Homo sapiens EXOC4 Exocyst complex component 4 (entries 1 to 279 of 837)

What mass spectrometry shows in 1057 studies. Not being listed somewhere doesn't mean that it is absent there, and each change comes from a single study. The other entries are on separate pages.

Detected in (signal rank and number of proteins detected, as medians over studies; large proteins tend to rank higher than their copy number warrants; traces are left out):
• mesangial cells	rank 590 of 6800 (1 study)
• QH cells	rank 460 of 3500 (1 study)
• THP-1 macrophages (Homo sapiens with Vaccinia virus)	rank 690 of 7200 (1 study)
• pleura	rank 600 of 5500 (1 study)
• iPSC-derived neural cells	rank 770 of 8300 (1 study)
• TEX cells	rank 700 of 6800 (1 study)
• MRC-5 cells (Homo sapiens with Simian adenovirus Y25 with Severe acute respiratory syndrome coronavirus 2)	rank 660 of 5900 (1 study)
• urothelial tumoroids	rank 610 of 3800 (1 study)
• synovial membrane	rank 830 of 7000 (1 study)
• iPSC-derived neuronal cells	rank 890 of 7600 (1 study)
• melanoma	rank 880 of 7300 (3 studies, 840 to 3100)
• placenta barrier model	rank 870 of 7000 (1 study)
• SK-BR-3 cells	rank 780 of 5600 (1 study)
• A549 cells (Homo sapiens with Simian adenovirus Y25 with Severe acute respiratory syndrome coronavirus 2)	rank 840 of 6400 (1 study)
• kidney tubular epithelial cells	rank 1000 of 9200 (1 study)
• MDA-MB-231-LM2 cells	rank 790 of 5600 (1 study)
• cardiac endothelial cells	rank 980 of 8400 (1 study)
• TIG-3 cells	rank 900 of 6700 (1 study)
• DKFZ-BT40 cells	rank 840 of 5600 (1 study)
• prefrontal cortex	rank 1000 of 8500 (1 study)
• A549-hACE2 cells	rank 930 of 6700 (1 study)
• liver endothelial cells	rank 1000 of 8400 (1 study)
• HCCLM3 cells	rank 870 of 5800 (1 study)
• lung endothelial cells	rank 1100 of 8500 (1 study)
• kidney endothelial cells	rank 1100 of 8500 (1 study)
• A549-hACE2 cells (Homo sapiens with Severe acute respiratory syndrome coronavirus 2)	rank 950 of 6700 (1 study)
• skin-derived mast cells	rank 750 of 4100 (1 study)
• blood outgrowth endothelial cells	rank 1100 of 8300 (1 study)
• brain endothelial cells	rank 1100 of 8500 (1 study)
• bone marrow-derived mesenchymal stromal cells	rank 310 of 650 (1 study)
• Hep3B2.1-7 cells	rank 1000 of 6600 (1 study)
• endothelial cells	rank 820 of 4300 (1 study)
• MCF7 and T47D cells	rank 1100 of 7400 (1 study)
• HFFF-TERT fibroblasts (Homo sapiens with human cytomegalovirus)	rank 970 of 5800 (1 study)
• blood platelets	rank 770 of 3700 (2 studies, 760 to 780)
• cultured breast cell line	rank 1100 of 6900 (1 study)
• SW1710 cells	rank 650 of 2500 (1 study)
• ovarian clear cell carcinoma cells	rank 1000 of 6100 (1 study)
• organotypic epidermis	rank 1100 of 6700 (1 study)
• premotor cortex	rank 800 of 3700 (1 study)
• 1BR3-hTERT cells	rank 1100 of 7400 (1 study)
• NCI-H929 cells	rank 1200 of 8500 (1 study)
• HaCaT cells (Homo sapiens with Human alphaherpesvirus 1)	rank 1000 of 5800 (1 study)
• GSC456 glioblastoma stem cells	rank 1100 of 7000 (1 study)
• endothelial colony forming cells	rank 1200 of 8300 (1 study)
• pancreatic neuroendocrine neoplasm	rank 1100 of 7000 (1 study)
• SNU-423 cells	rank 1100 of 6600 (1 study)
• valve interstitial cells	rank 1200 of 7600 (1 study)
• CA1 region of hippocampus	rank 1000 of 5300 (1 study)
• fibroblasts (Homo sapiens with human cytomegalovirus)	rank 1100 of 6600 (1 study)
• white matter	rank 1200 of 6900 (1 study)
• iPSC-derived astrocytes (Homo sapiens with JC polyomavirus)	rank 1200 of 7600 (1 study)
• LS180 cells	rank 1500 of 11000 (1 study)
• D283 Med cells	rank 1400 of 9600 (1 study)
• MRC-5 cells	rank 980 of 4700 (2 studies, 640 to 1300)
• OCI-Ly1 cells	rank 1300 of 7900 (1 study)
• tumor	rank 1100 of 6200 (1 study)
• NCI-H1568 cells	rank 1200 of 7200 (1 study)
• iPSC-derived microglia	rank 1200 of 6700 (2 studies, 770 to 1600)
• testis	rank 1100 of 5700 (1 study)
• Mono-Mac-6 cells	rank 1100 of 6000 (1 study)
• urothelial tumor cells	rank 900 of 3700 (1 study)
• GAMG cells	rank 1200 of 7000 (2 studies, 820 to 1700)
• ME-1 cells	rank 1100 of 5800 (1 study)
• HFFF-TERT fibroblasts	rank 1200 of 6900 (2 studies, 1100 to 1300)
• MM6 cells	rank 1200 of 5900 (1 study)
• NALM-6 cells	rank 1400 of 8100 (1 study)
• BT-549 cells	rank 1300 of 7000 (3 studies, 1200 to 1800)
• HFFF2 cells	rank 1300 of 6700 (1 study)
• ML-2 cells	rank 1200 of 5800 (1 study)
• BJ fibroblasts	rank 770 of 2500 (1 study)
• perirhinal cortex	rank 1100 of 4900 (1 study)
• entorhinal cortex	rank 1100 of 4800 (1 study)
• NB1 cells	rank 1400 of 8300 (2 studies, 920 to 1900)
• OCI-AML5 cells	rank 1200 of 5900 (1 study)
• cortical organoids	rank 1100 of 4900 (4 studies, 490 to 1200)
• KG-1 cells	rank 1200 of 6000 (1 study)
• urothelial cells	rank 1400 of 7500 (1 study)
• ABC-1 cells	rank 910 of 3300 (1 study)
• HFFF-TERT fibroblasts (Homo sapiens with Vaccinia virus)	rank 1300 of 6900 (2 studies, 1200 to 1400)
• hESC-derived organoids	rank 1300 of 7200 (1 study)
• MDA-MB-468 cells	rank 1200 of 5600 (5 studies, 730 to 1700)
• UT-7 cells	rank 1200 of 5900 (1 study)
• nasal mucosa	rank 1000 of 4000 (1 study)
• iPSC-derived retinal pigment epithelium	rank 1400 of 7600 (1 study)
• aortic endothelial cells	rank 1200 of 6100 (2 studies, 1100 to 1400)
• mammary epithelial and breast cancer cell lines	rank 1000 of 4300 (1 study)
• HFFF-TERT fibroblasts (Homo sapiens with Human betaherpesvirus 5)	rank 1300 of 7000 (2 studies, 1300 to 1400)
• MEL202 R625G-DEG cells	rank 1400 of 7900 (1 study)
• SK-MEL-28 cells	rank 1700 of 11000 (1 study)
• chorionic villi	rank 630 of 1500 (1 study)
• bladder cancer cell lines	rank 1100 of 4900 (1 study)
• urothelial cells (Homo sapiens with BK polyomavirus)	rank 1400 of 7500 (1 study)
• H441 cells	rank 1400 of 7600 (3 studies, 1300 to 2000)
• SKM-1 cells	rank 1300 of 6000 (1 study)
• intestinal epithelial cell monolayers	rank 1200 of 5500 (1 study)
• Kasumi-1 cells	rank 1100 of 4500 (3 studies, 900 to 1700)
• ARPE-19 cells	rank 1300 of 6600 (2 studies, 940 to 1800)
• dermal microvascular endothelial cells	rank 1400 of 6700 (2 studies, 740 to 2000)
• LS1034 cells	rank 1500 of 7900 (1 study)
• renal proximal tubular epithelial cells	rank 1500 of 7500 (1 study)
• pancreatic cancer cells	rank 1400 of 7000 (2 studies, 1000 to 1800)
• Ewing sarcoma xenograft tumors (Homo sapiens with Mus musculus)	rank 1300 of 5600 (1 study)
• T24 cells	rank 1500 of 7700 (2 studies, 940 to 2000)
• sperm	rank 1200 of 5000 (3 studies, 900 to 2300)
• A549-ACE2 cells (Homo sapiens with Severe acute respiratory syndrome-related coronavirus)	rank 1300 of 5700 (1 study)
• Ishikawa cells	rank 1400 of 6800 (1 study)
• JJN-3 cells	rank 1600 of 8400 (1 study)
• synovial fibroblasts	rank 1300 of 6000 (1 study)
• fibroblasts (Homo sapiens with Murine respirovirus)	rank 1500 of 7300 (1 study)
• HPAF-II cells	rank 1200 of 4900 (1 study)
• TT cells	rank 1500 of 8100 (1 study)
• Mast97 cells	rank 1600 of 8700 (1 study)
• KCNR cells	rank 1600 of 8700 (1 study)
• bone marrow stromal stem cells	rank 1000 of 3700 (1 study)
• pericytes	rank 1400 of 6500 (1 study)
• Panc 10.05 cells	rank 1300 of 5500 (1 study)
• hepatic stellate cells	rank 1400 of 6400 (1 study)
• osteoblasts	rank 1500 of 7100 (1 study)
• pancreatic tumor	rank 1600 of 8200 (2 studies)
• cancer-associated fibroblasts	rank 1400 of 6700 (2 studies, 910 to 2000)
• BxPC-3 cells	rank 1000 of 3400 (2 studies)
• HPNE cells	rank 1200 of 4900 (1 study)
• MAST109 cells	rank 1600 of 8700 (1 study)
• PLB-985 cells	rank 1300 of 5900 (1 study)
• LM2 cells	rank 1500 of 7400 (1 study)
• medulloblastoma	rank 1500 of 7700 (2 studies, 1500 to 1600)
• renal proximal tubular epithelial cells (Homo sapiens with BK polyomavirus)	rank 1500 of 7500 (1 study)
• induced neurons	rank 1400 of 6700 (4 studies, 1100 to 1700)
• liver sinusoidal endothelial cells	rank 1500 of 6800 (1 study)
• brain microvascular endothelial cells	rank 1200 of 4900 (5 studies, 1200 to 2100)
• HFFF2 cells (Homo sapiens with Human betaherpesvirus 5)	rank 1500 of 6800 (1 study)
• EOL-1 cells	rank 1400 of 5900 (1 study)
• iPSC-derived cortical neurons	rank 1300 of 5500 (2 studies, 660 to 2000)
• iPSC-derived cardiac cells	rank 1500 of 6800 (1 study)
• iPSC-derived neurons	rank 1500 of 6800 (6 studies, 770 to 2200)
• RT-112 cells	rank 920 of 2600 (1 study)
• PL-21 cells	rank 1400 of 5700 (1 study)
• Flp-In T-REx 293 cells	rank 1700 of 8300 (1 study)
• PNT1A cells	rank 1300 of 5300 (1 study)
• medulloblastoma tumor	rank 1700 of 8300 (1 study)
• high-grade glioma	rank 1200 of 4600 (1 study)
• SNU-C5 cells (Homo sapiens with Escherichia coli)	rank 1800 of 9100 (1 study)
• KG-1a cells	rank 1400 of 6000 (1 study)
• bronchial epithelial cells (Homo sapiens with Severe acute respiratory syndrome-related coronavirus)	rank 1400 of 5400 (1 study)
• HEL92.1.7 cells	rank 1400 of 5800 (1 study)
• 1321N1 cells	rank 2000 of 11000 (1 study)
• SET-2 cells	rank 1500 of 5900 (1 study)
• iPSC-derived endothelial cells	rank 1600 of 6700 (1 study)
• colon goblet cells	rank 1600 of 6800 (1 study)
• peripheral blood mononuclear cells	rank 1500 of 6100 (4 studies, 1200 to 2600)
• kidney tubules	rank 1300 of 5000 (1 study)
• adipocytes	rank 1200 of 3700 (2 studies, 960 to 1400)
• U-87 MG cells	rank 1700 of 7400 (3 studies, 1300 to 2100)
• RERF-LC-KJ cells	rank 1100 of 3300 (1 study)
• HFE145 cells	rank 950 of 2400 (1 study)
• SD-1 cells	rank 1500 of 5700 (1 study)
• SH-SY5Y cells	rank 1700 of 7500 (13 studies, middle half 1300 to 2100)
• RS4;11 cells	rank 1500 of 5800 (1 study)
• giant cell tumor of bone cells	rank 1600 of 7000 (1 study)
• HUVEC	rank 1600 of 6500 (5 studies, 1100 to 2500)
• OCI-AML3 cells	rank 1400 of 5200 (2 studies, 1200 to 1600)
• Capan-2 cells	rank 1200 of 3700 (2 studies, 1000 to 1400)
• stem cell-derived cerebral organoids	rank 1500 of 5600 (1 study)
• kidney cortex	rank 1600 of 6200 (1 study)
• T-ALL cells	rank 1700 of 7500 (1 study)
• H4 cells	rank 1400 of 5100 (1 study)
• OVCAR-8 cells	rank 1600 of 6000 (3 studies, 1400 to 2400)
• HLE-B3 cells	rank 1400 of 4600 (1 study)
• SCC61 cells	rank 1200 of 3300 (1 study)
• CHME3 cells	rank 1200 of 3800 (1 study)
• bronchial epithelial cells (Homo sapiens with Severe acute respiratory syndrome coronavirus 2)	rank 1500 of 5400 (1 study)
• SIG-M5 cells	rank 1500 of 5800 (1 study)
• neural stem cells	rank 1900 of 8400 (2 studies, 1400 to 2300)
• trophoblast stem cells	rank 1500 of 5200 (2 studies, 900 to 2000)
• T47D cells	rank 1500 of 5200 (6 studies, 540 to 2000)
• glioblastoma cells	rank 1700 of 6800 (4 studies, 1300 to 2200)
• fibroblasts	rank 1700 of 6800 (5 studies, 1500 to 3000)
• SW480 cells	rank 1700 of 6900 (7 studies, 1300 to 3300)
• SNU-C5 cells	rank 1800 of 8000 (1 study)
• cultured cancer cells	rank 1900 of 8300 (1 study)
• foreskin fibroblasts	rank 1500 of 5100 (2 studies, 1100 to 1800)
• ovarian tumor	rank 1800 of 7300 (3 studies, 1700 to 1800)
• hippocampal graft (Homo sapiens with Mus musculus)	rank 1800 of 7600 (1 study)
• OVSAHO cells	rank 1500 of 5000 (1 study)
• JSQ-3 cells	rank 1200 of 3300 (1 study)
• glioma stem cells	rank 1700 of 7000 (3 studies, 1400 to 2600)
• cerebral cortex	rank 1500 of 5500 (4 studies, 1300 to 1700)
• MFM223 and MDA-MB-231 cells	rank 1700 of 6900 (1 study)
• BJ-5ta cells	rank 1700 of 6400 (1 study)
• adipose tissue mast cells	rank 1100 of 3000 (1 study)
• iPSC-derived cardioids	rank 1400 of 4600 (1 study)
• skin mast cells	rank 1100 of 2900 (1 study)
• neural progenitor cells	rank 1800 of 7300 (3 studies, 1800 to 2800)
• differentiated neural progenitor cells	rank 1600 of 5900 (1 study)
• cerebral organoids	rank 1700 of 6800 (5 studies, 1500 to 2200)
• temporal cortex	rank 1500 of 4800 (2 studies, 1200 to 1800)
• SW1463 cells	rank 2000 of 8600 (1 study)
• lentoid bodies	rank 2000 of 8700 (1 study)
• Huh7 cells (Homo sapiens with MERS coronavirus)	rank 1800 of 6900 (1 study)
• MOLM-13 cells	rank 1600 of 5800 (3 studies, 1400 to 2500)
• iPSC-derived myoblasts	rank 1600 of 5700 (1 study)
• mitral valve	rank 1200 of 3000 (1 study)
• Tig120 fibroblasts	rank 1300 of 3500 (1 study)
• embryoid bodies	rank 1800 of 7200 (1 study)
• induced pluripotent stem cells	rank 1900 of 7700 (15 studies, middle half 1500 to 2400)
• glioblastoma stem cells	rank 1300 of 3400 (1 study)
• RC-K8 cells	rank 1900 of 7800 (1 study)
• RPE1 cells	rank 1500 of 5100 (2 studies, 1500 to 1600)
• A549 cells	rank 1700 of 6400 (25 studies, middle half 1400 to 2300)
• pancreatic stroma	rank 980 of 2000 (1 study)
• gingival fibroblasts (Homo sapiens with Human alphaherpesvirus 1)	rank 1600 of 5200 (1 study)
• SEM cells	rank 2000 of 8100 (1 study)
• NB4 cells	rank 1500 of 4900 (2 studies, 1100 to 1900)
• KBM-7 cells	rank 1900 of 7500 (1 study)
• BT-474 cells	rank 1700 of 5800 (4 studies, 850 to 2200)
• AML blasts	rank 1700 of 5800 (2 studies, 1400 to 2000)
• pericytes (Homo sapiens with Human immunodeficiency virus 1 with Severe acute respiratory syndrome coronavirus 2)	rank 1800 of 6500 (1 study)
• HL-60 cells	rank 1700 of 5700 (3 studies, 990 to 1700)
• cervical squamous cell carcinoma cells	rank 1800 of 6300 (1 study)
• HPAC cells	rank 1500 of 4300 (2 studies, 1400 to 1500)
• dermal lymphatic endothelial cells	rank 1500 of 4600 (1 study)
• CD34+ hematopoietic stem/progenitor cells	rank 1900 of 7000 (1 study)
• osteosarcoma cells	rank 1900 of 7100 (1 study)
• PC-3 cells	rank 1600 of 5200 (9 studies, middle half 1400 to 1700)
• enteroids	rank 1800 of 6300 (1 study)
• HaCaT cells	rank 1900 of 7100 (4 studies, 980 to 2100)
• MCF7-TR cells	rank 1300 of 3100 (1 study)
• olfactory neuroepithelial cells	rank 1200 of 2900 (1 study)
• NCM460 cells	rank 830 of 1300 (1 study)
• SaOS-2 cells	rank 1700 of 5400 (2 studies, 1100 to 2200)
• KM12L4a cells	rank 1700 of 5600 (1 study)
• adrenal medulla	rank 1100 of 2400 (1 study)
• OCI-AML2 cells	rank 1600 of 5200 (2 studies, 1500 to 1800)
• bronchial epithelial cells	rank 1500 of 4600 (2 studies, 1400 to 1700)
• pluripotent stem cell-derived neurons	rank 1400 of 4100 (1 study)
• tumor pericytes	rank 1700 of 5600 (1 study)
• proximal tubular epithelial cells	rank 1800 of 6400 (1 study)
• SGBS preadipocytes	rank 1200 of 2600 (1 study)
• transplanted colon organoids	rank 1600 of 4700 (1 study)
• 22Rv1 cells	rank 1800 of 6000 (5 studies, 1500 to 2400)
• cancer cell lines	rank 1900 of 6900 (2 studies, 1100 to 2600)
• HFF-1 cells (Homo sapiens with Monkeypox virus)	rank 1300 of 3000 (1 study)
• U251 cells	rank 1700 of 5400 (3 studies, 1300 to 2400)
• colorectal cancer organoids	rank 1800 of 6200 (3 studies, 1200 to 1800)
• breast	rank 1800 of 5900 (3 studies, 1700 to 2200)
• honeycomb cyst airway	rank 1400 of 3500 (1 study)
• NCI-H660 cells	rank 2200 of 9500 (1 study)
• monocyte-derived macrophages	rank 1700 of 5700 (5 studies, 1300 to 2700)
• SCC13 cells	rank 1500 of 4400 (1 study)
• Calu-3 cells (Homo sapiens with Severe acute respiratory syndrome coronavirus 2)	rank 2000 of 7400 (4 studies, 1300 to 2300)
• HFF-1 cells (Homo sapiens with Human betaherpesvirus 5)	rank 1600 of 5100 (1 study)
• breast tumor	rank 1500 of 4500 (4 studies, 1100 to 2500)
• MOLT-4 cells	rank 1700 of 5600 (2 studies, 1600 to 1900)
• UM-UC-3 cells	rank 1500 of 4100 (2 studies, 1200 to 1800)
• colon organoids	rank 1300 of 3300 (3 studies, 1200 to 1500)
• U1 cells (Homo sapiens with Human immunodeficiency virus 1)	rank 1900 of 6400 (1 study)
• U937 cells	rank 1700 of 5400 (6 studies, 1500 to 3000)
• Burkitt lymphoma tumor	rank 1600 of 4900 (1 study)
• kidney tubulointerstitium	rank 1900 of 6800 (1 study)
• A549 cells (Homo sapiens with Human adenovirus C serotype 5)	rank 1800 of 5600 (1 study)
• A549 cells (Homo sapiens with Influenza B virus)	rank 1700 of 5300 (1 study)
• skeletal muscle myotubes	rank 1400 of 3400 (2 studies, 730 to 2000)
• COR-L24 cells	rank 2200 of 8500 (1 study)
• Hs 578T cells	rank 1800 of 5600 (2 studies, 1300 to 2200)
• UPMM3 cells	rank 1300 of 3200 (1 study)
• A549 cells (Homo sapiens with Influenza A virus)	rank 2000 of 7100 (4 studies, 1600 to 2400)
• NIH:OVCAR-3 cells	rank 1700 of 4900 (1 study)
• ReN-derived astrocytes	rank 1100 of 2300 (1 study)
• bone marrow mesenchymal stem cells	rank 1800 of 5500 (2 studies, 1600 to 1900)
• platelets	rank 1400 of 3300 (4 studies, 1200 to 1700)
• SCaBER cells	rank 1800 of 5400 (1 study)
• hippocampus	rank 1500 of 4200 (3 studies, 1200 to 2000)
• Ewing sarcoma cells	rank 2000 of 7300 (1 study)
• A375R cells	rank 1800 of 5600 (1 study)
• AsPC-1 cells	rank 1800 of 5300 (2 studies, 1600 to 1900)
• pericytes (Homo sapiens with Severe acute respiratory syndrome coronavirus 2)	rank 1900 of 6500 (1 study)
• lymphoma cell lines	rank 2300 of 9100 (1 study)
• myotubes	rank 1700 of 4800 (1 study)